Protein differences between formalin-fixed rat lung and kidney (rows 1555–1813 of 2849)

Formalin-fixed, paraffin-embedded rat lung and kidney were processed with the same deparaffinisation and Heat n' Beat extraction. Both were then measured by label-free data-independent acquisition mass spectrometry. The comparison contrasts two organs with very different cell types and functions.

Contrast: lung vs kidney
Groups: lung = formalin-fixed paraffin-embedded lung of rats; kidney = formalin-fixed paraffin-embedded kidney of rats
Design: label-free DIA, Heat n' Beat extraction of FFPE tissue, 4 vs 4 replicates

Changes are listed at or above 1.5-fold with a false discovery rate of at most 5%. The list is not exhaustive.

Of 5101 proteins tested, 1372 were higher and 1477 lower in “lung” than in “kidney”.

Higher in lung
Parva [2.5-fold, 4/4 agree]
Apoa2 [2.5-fold, 4/4 agree]
RT1-Da [2.5-fold, 4/4 agree]
Nap1l1 [2.4-fold, 4/4 agree]
Lmna [2.4-fold, 4/4 agree]
Itih1 [2.4-fold, 4/4 agree]
Sh3glb1 [2.4-fold, 4/4 agree]
Dnajb4 [2.4-fold, 4/4 agree]
Ptprm [2.4-fold, 4/4 agree]
Macroh2a2 [2.4-fold, 4/4 agree]
Coro1a [2.4-fold, 4/4 agree]
Tgm2 [2.4-fold, 4/4 agree]
Rab12 [2.4-fold, 4/4 agree]
Tax1bp3 [2.4-fold, 4/4 agree]
Arsl [2.4-fold, 4/4 agree]
Cpb2 [2.4-fold, 4/4 agree]
Ifi47 [2.4-fold, 4/4 agree]
Svil [2.4-fold, 4/4 agree]
Rusf1 [2.4-fold, 4/4 agree]
Nck2 [2.4-fold, 4/4 agree]
Septin7 [2.4-fold, 4/4 agree]
Col14a1 [2.4-fold, 4/4 agree]
C5 [2.4-fold, 4/4 agree]
Capns1 [2.4-fold, 4/4 agree]
Akr1b1 [2.4-fold, 4/4 agree]
Emilin1 [2.4-fold, 4/4 agree]
Lrch1 [2.4-fold, 4/4 agree]
Serpinf2 [2.4-fold, 4/4 agree]
Mgmt [2.4-fold, 4/4 agree]
Rap2c [2.4-fold, 4/4 agree]
Abcg3l4 [2.4-fold, 4/4 agree]
Mtap [2.4-fold, 4/4 agree]
Lbr [2.4-fold, 4/4 agree]
Ctla2a [2.4-fold, 4/4 agree]
Sh3bgrl3 [2.4-fold, 4/4 agree]
Gstm2 [2.3-fold, 4/4 agree]
Plscr3 [2.3-fold, 4/4 agree]
Saal1 [2.3-fold, 4/4 agree]
Col4a5 [2.3-fold, 4/4 agree]
Ptgfrn [2.3-fold, 4/4 agree]
C8b [2.3-fold, 4/4 agree]
Actn3 [2.3-fold, 4/4 agree]
Hcls1 [2.3-fold, 4/4 agree]
Sort1 [2.3-fold, 4/4 agree]
Utrn [2.3-fold, 4/4 agree]
Zwint [2.3-fold, 4/4 agree]
H2ac18 [2.3-fold, 4/4 agree]
Sun2 [2.3-fold, 4/4 agree]
Arhgap1 [2.3-fold, 4/4 agree]
Myof [2.3-fold, 4/4 agree]
Cd74 [2.3-fold, 4/4 agree]
Traf2 [2.3-fold, 4/4 agree]
H1-5 [2.3-fold, 4/4 agree]
Nxn [2.3-fold, 4/4 agree]
Cib1 [2.3-fold, 4/4 agree]
Ppp1r9b [2.3-fold, 4/4 agree]
Asap1 [2.3-fold, 4/4 agree]
RT1-Bb [2.3-fold, 4/4 agree]
Rabep1 [2.3-fold, 4/4 agree]
Raph1 [2.3-fold, 4/4 agree]
Itgb1 [2.3-fold, 4/4 agree]
Plg [2.3-fold, 4/4 agree]
Ppp1r12a [2.3-fold, 4/4 agree]
Efnb1 [2.3-fold, 4/4 agree]
Rfc1 [2.3-fold, 3/3 agree]
Trip10 [2.3-fold, 4/4 agree]
Stim1 [2.3-fold, 4/4 agree]
Abr [2.3-fold, 4/4 agree]
Mapre2 [2.3-fold, 4/4 agree]
Anxa4 [2.3-fold, 4/4 agree]
Pon2 [2.3-fold, 4/4 agree]
RT1-Db1 [2.3-fold, 4/4 agree]
Clk3 [2.3-fold, 4/4 agree]
Ppp3ca [2.3-fold, 4/4 agree]
Bcl7b [2.2-fold, 4/4 agree]
Hip1 [2.2-fold, 4/4 agree]
Capg [2.2-fold, 4/4 agree]
Edc3 [2.2-fold, 4/4 agree]
Ppp3cb [2.2-fold, 4/4 agree]
Cbl [2.2-fold, 4/4 agree]
Ate1 [2.2-fold, 4/4 agree]
Nrp1 [2.2-fold, 4/4 agree]
Psmb9 [2.2-fold, 4/4 agree]
Lama2 [2.2-fold, 4/4 agree]
Bicd2 [2.2-fold, 4/4 agree]
Ecm1 [2.2-fold, 4/4 agree]
Dock6 [2.2-fold, 4/4 agree]
Lmnb1 [2.2-fold, 4/4 agree]
Fcgrt [2.2-fold, 4/4 agree]
Sqor [2.2-fold, 4/4 agree]
Myh9 [2.2-fold, 4/4 agree]
Myl6bl1 [2.2-fold, 4/4 agree]
Itga1 [2.2-fold, 4/4 agree]
Emd [2.2-fold, 4/4 agree]
Pak4 [2.2-fold, 4/4 agree]
Coro1c [2.2-fold, 4/4 agree]
Taf6 [2.2-fold, 4/4 agree]
Myl12a [2.2-fold, 4/4 agree]
Sorbs3 [2.2-fold, 4/4 agree]
Akap2 [2.2-fold, 4/4 agree]
Cd36 [2.2-fold, 4/4 agree]
Dhx32 [2.2-fold, 4/4 agree]
Chmp4b [2.2-fold, 4/4 agree]
S100a16 [2.2-fold, 4/4 agree]
Cmpk2 [2.2-fold, 4/4 agree]
Calm2 [2.2-fold, 4/4 agree]
Vipas39 [2.2-fold, 3/3 agree]
Wnk1 [2.2-fold, 4/4 agree]
Dtx3l [2.2-fold, 4/4 agree]
ENSRNOG00000065905 [2.2-fold, 4/4 agree]
Blvrb [2.2-fold, 4/4 agree]
Flii [2.2-fold, 4/4 agree]
Ilk [2.2-fold, 4/4 agree]
Mapk3 [2.2-fold, 4/4 agree]
Armc6 [2.2-fold, 4/4 agree]
Col15a1 [2.2-fold, 4/4 agree]
Inhca [2.2-fold, 4/4 agree]
Nfkb1 [2.2-fold, 4/4 agree]
Myl6 [2.2-fold, 4/4 agree]
Dnase2 [2.2-fold, 4/4 agree]
Senp3 [2.2-fold, 4/4 agree]
Septin11 [2.2-fold, 4/4 agree]
Serpina3m [2.2-fold, 4/4 agree]
Tpm4 [2.2-fold, 4/4 agree]
Fnbp1l [2.2-fold, 4/4 agree]
Ankrd44 [2.2-fold, 4/4 agree]
Pten [2.2-fold, 4/4 agree]
Pus7 [2.2-fold, 4/4 agree]
H1-1 [2.1-fold, 4/4 agree]
Znf830 [2.1-fold, 4/4 agree]

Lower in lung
Abhd11, sn-1-specific diacylglycerol lipase ABHD11 [3.6-fold, 4/4 agree]
Macrod1, Mono-ADP ribosylhydrolase 1 [3.6-fold, 4/4 agree]
AABR07028748.1, glyceraldehyde-3-phosphate dehydrogenase (phosphorylating) [3.6-fold, 4/4 agree]
Plekha6, Pleckstrin homology domain containing A6 [3.6-fold, 4/4 agree]
Ces1f [3.6-fold, 4/4 agree]
Gsta3, Glutathione S-transferase alpha-3 [3.6-fold, 4/4 agree]
Trap1, Heat shock protein 75 kDa, mitochondrial [3.6-fold, 4/4 agree]
Esd, S-formylglutathione hydrolase [3.6-fold, 4/4 agree]
Fabp4, Fatty acid-binding protein, adipocyte [3.6-fold, 4/4 agree]
Hdhd5, Haloacid dehalogenase-like hydrolase domain-containing 5 [3.5-fold, 4/4 agree]
Mrpl11, Large ribosomal subunit protein uL11m [3.5-fold, 4/4 agree]
Lonp2, Lon protease homolog 2, peroxisomal [3.5-fold, 4/4 agree]
Arsb, Arylsulfatase B [3.5-fold, 4/4 agree]
Fdx1, Adrenodoxin, mitochondrial [3.5-fold, 4/4 agree]
Ctsb, Cathepsin B [3.5-fold, 4/4 agree]
Htra2, Serine protease HTRA2, mitochondrial [3.5-fold, 4/4 agree]
Mrps9 [3.5-fold, 4/4 agree]
Cst3, Cystatin-C [3.5-fold, 4/4 agree]
Mrps7, Small ribosomal subunit protein uS7m [3.5-fold, 4/4 agree]
Aars2, Alanine--tRNA ligase, mitochondrial [3.5-fold, 4/4 agree]
Bpnt1, 3'(2'),5'-bisphosphate nucleotidase 1 [3.5-fold, 4/4 agree]
Gpx4, Phospholipid hydroperoxide glutathione peroxidase [3.5-fold, 4/4 agree]
Txn2, Thioredoxin, mitochondrial [3.5-fold, 4/4 agree]
Mrpl20, Large ribosomal subunit protein bL20m [3.5-fold, 2/2 agree]
Slc3a2, Amino acid transporter heavy chain SLC3A2 [3.5-fold, 4/4 agree]
Gnpnat1 [3.5-fold, 4/4 agree]
Mrpl37, Large ribosomal subunit protein mL37 [3.5-fold, 4/4 agree]
Mrpl18, Large ribosomal subunit protein uL18m [3.5-fold, 4/4 agree]
Pebp1, Phosphatidylethanolamine-binding protein 1 [3.5-fold, 4/4 agree]
Pgm1 [3.5-fold, 4/4 agree]
P56571, ES1 protein homolog, mitochondrial [3.4-fold, 4/4 agree]
Mrpl1, Large ribosomal subunit protein uL1m [3.4-fold, 4/4 agree]
Prdx5, Peroxiredoxin-5, mitochondrial [3.4-fold, 4/4 agree]
C1qbp, Complement component 1 Q subcomponent-binding protein, mitochondrial [3.4-fold, 4/4 agree]
Pitrm1, Presequence protease, mitochondrial [3.4-fold, 4/4 agree]
Spryd4, SPRY domain-containing protein 4 [3.4-fold, 2/2 agree]
Zbtb8os, Protein archease [3.4-fold, 4/4 agree]
Sdsl, Serine dehydratase-like [3.4-fold, 2/2 agree]
Pals2, Protein associated with LIN7 2, MAGUK p55 family member [3.4-fold, 4/4 agree]
P33monox, Putative monooxygenase p33MONOX [3.4-fold, 2/2 agree]
Tsfm, Elongation factor Ts, mitochondrial [3.4-fold, 4/4 agree]
Phb1, Prohibitin 1 [3.4-fold, 4/4 agree]
Hadhb, Trifunctional enzyme subunit beta, mitochondrial [3.4-fold, 4/4 agree]
Mrpl16, Large ribosomal subunit protein uL16m [3.4-fold, 4/4 agree]
Myom2, Myomesin 2 [3.3-fold, 4/4 agree]
Fdxr, NADPH:adrenodoxin oxidoreductase, mitochondrial [3.3-fold, 4/4 agree]
Dpp4, Dipeptidyl peptidase 4 [3.3-fold, 4/4 agree]
Pklr, Pyruvate kinase PKLR [3.3-fold, 4/4 agree]
Gtpbp3, 5-taurinomethyluridine-[tRNA] synthase subunit GTPB3, mitochondrial [3.3-fold, 3/3 agree]
Papss2 [3.3-fold, 4/4 agree]
Mtx2, Metaxin 2 [3.3-fold, 4/4 agree]
Coasy, Bifunctional coenzyme A synthase [3.3-fold, 4/4 agree]
Hibch, 3-hydroxyisobutyryl-CoA hydrolase, mitochondrial [3.3-fold, 4/4 agree]
Creg1, Cellular repressor of E1A-stimulated genes 1 [3.3-fold, 4/4 agree]
Thy1, Thy-1 membrane glycoprotein [3.3-fold, 4/4 agree]
Abcb7, Iron-sulfur clusters transporter ABCB7, mitochondrial [3.3-fold, 4/4 agree]
Rmdn1, Regulator of microtubule dynamics protein 1 [3.3-fold, 3/3 agree]
Atad3a, ATPase family AAA domain-containing protein 3A [3.2-fold, 4/4 agree]
Mtx3 [3.2-fold, 3/3 agree]
Dnajb12, DnaJ heat shock protein family (Hsp40) member B12 [3.2-fold, 3/3 agree]
Hsdl1, Inactive hydroxysteroid dehydrogenase-like protein 1 [3.2-fold, 2/2 agree]
Tomm20, Mitochondrial import receptor subunit TOM20 homolog [3.2-fold, 4/4 agree]
Ppm1h, Protein phosphatase 1H [3.2-fold, 4/4 agree]
Mrps18a, Mitochondrial ribosomal protein S18A [3.2-fold, 4/4 agree]
Cars2, cysteine--tRNA ligase [3.2-fold, 4/4 agree]
Gapdhs, Glyceraldehyde-3-phosphate dehydrogenase, testis-specific [3.2-fold, 4/4 agree]
ENSRNOG00000068856 [3.2-fold, 4/4 agree]
Agpat1, 1-acyl-sn-glycerol-3-phosphate acyltransferase [3.2-fold, 4/4 agree]
Hspa12a, Heat shock 70 kDa protein 12A [3.2-fold, 4/4 agree]
Mettl26, Methyltransferase-like 26 [3.2-fold, 4/4 agree]
Ddx19a, RNA helicase [3.2-fold, 4/4 agree]
Mrpl21, Large ribosomal subunit protein bL21m [3.2-fold, 4/4 agree]
Mrps5, Small ribosomal subunit protein uS5m [3.2-fold, 3/3 agree]
Shroom3, Shroom family member 3 [3.1-fold, 4/4 agree]
Hadha, Trifunctional enzyme subunit alpha, mitochondrial [3.1-fold, 4/4 agree]
Timm44, Mitochondrial import inner membrane translocase subunit TIM44 [3.1-fold, 4/4 agree]
Ddt, D-dopachrome decarboxylase [3.1-fold, 4/4 agree]
Dhodh, Dihydroorotate dehydrogenase (quinone), mitochondrial [3.1-fold, 4/4 agree]
Clpp, ATP-dependent Clp protease proteolytic subunit [3.1-fold, 4/4 agree]
Hook2, Hook microtubule-tethering protein 2 [3.1-fold, 2/2 agree]
Pgam1, Phosphoglycerate mutase 1 [3.1-fold, 4/4 agree]
Hdhd3 [3.1-fold, 4/4 agree]
Mrpl45, Large ribosomal subunit protein mL45 [3.1-fold, 4/4 agree]
Fggy, FGGY carbohydrate kinase domain containing [3.1-fold, 4/4 agree]
Coq6, Ubiquinone biosynthesis monooxygenase COQ6, mitochondrial [3.1-fold, 4/4 agree]
Rfk [3.1-fold, 4/4 agree]
Mrpl19, Large ribosomal subunit protein bL19m [3.1-fold, 4/4 agree]
Mtres1, Mitochondrial transcription rescue factor 1 [3.1-fold, 4/4 agree]
Coq8a, Atypical kinase COQ8A, mitochondrial [3.1-fold, 4/4 agree]
Micos13, MICOS complex subunit MIC13 [3.1-fold, 4/4 agree]
Mrpl13, Mitochondrial ribosomal protein L13 [3.1-fold, 4/4 agree]
Hyi, Putative hydroxypyruvate isomerase [3.1-fold, 4/4 agree]
Supv3l1, ATP-dependent RNA helicase SUPV3L1, mitochondrial [3-fold, 4/4 agree]
Apool [3-fold, 4/4 agree]
Cs, Citrate synthase [3-fold, 4/4 agree]
Lypla1, Acyl-protein thioesterase 1 [3-fold, 4/4 agree]
Mrpl10, Large ribosomal subunit protein uL10m [3-fold, 4/4 agree]
Acad10 [3-fold, 4/4 agree]
Pdk3 [3-fold, 4/4 agree]
Myo6, Unconventional myosin-VI [3-fold, 4/4 agree]
Btd, Biotinidase [3-fold, 4/4 agree]
Gaa, Lysosomal alpha-glucosidase [3-fold, 4/4 agree]
Larp4, La ribonucleoprotein 4 [3-fold, 4/4 agree]
Coa4 [3-fold, 4/4 agree]
Mtx1, Metaxin-1 [3-fold, 4/4 agree]
Sccpdh, Saccharopine dehydrogenase-like oxidoreductase [2.9-fold, 4/4 agree]
Rwdd4, RWD domain-containing protein 4 [2.9-fold, 4/4 agree]
Tbc1d13, TBC1 domain family member 13 [2.9-fold, 4/4 agree]
Cpped1, Serine/threonine-protein phosphatase CPPED1 [2.9-fold, 4/4 agree]
Vdac2, Non-selective voltage-gated ion channel VDAC2 [2.9-fold, 4/4 agree]
Pgam5, Serine/threonine-protein phosphatase PGAM5, mitochondrial [2.9-fold, 4/4 agree]
Hspa4l, Heat shock 70 kDa protein 4L [2.9-fold, 4/4 agree]
Stoml2, Stomatin-like protein 2, mitochondrial [2.9-fold, 4/4 agree]
Cpt2, Carnitine O-palmitoyltransferase 2, mitochondrial [2.9-fold, 4/4 agree]
Folh1, Glutamate carboxypeptidase 2 [2.9-fold, 4/4 agree]
Manba, Beta-mannosidase [2.9-fold, 4/4 agree]
Mrpl28, Large ribosomal subunit protein bL28m [2.9-fold, 4/4 agree]
Arl6, ADP-ribosylation factor-like protein 6 [2.9-fold, 3/3 agree]
Dnajc13, DnaJ heat shock protein family (Hsp40) member C13 [2.9-fold, 4/4 agree]
Prdx1, Peroxiredoxin-1 [2.9-fold, 4/4 agree]
Galk2, N-acetylgalactosamine kinase [2.9-fold, 4/4 agree]
Tomm22, Mitochondrial import receptor subunit TOM22 homolog [2.9-fold, 4/4 agree]
Hspd1l1, 60 kDa heat shock protein, mitochondrial [2.9-fold, 3/3 agree]
Dera, Deoxyribose-phosphate aldolase [2.9-fold, 4/4 agree]
Pgk1, Phosphoglycerate kinase 1 [2.9-fold, 4/4 agree]
Abcb1a [2.8-fold, 4/4 agree]
Abcd3, ATP-binding cassette sub-family D member 3 [2.8-fold, 4/4 agree]
Larp1b, La ribonucleoprotein 1B [2.8-fold, 3/3 agree]
Nme2, Nucleoside diphosphate kinase B [2.8-fold, 4/4 agree]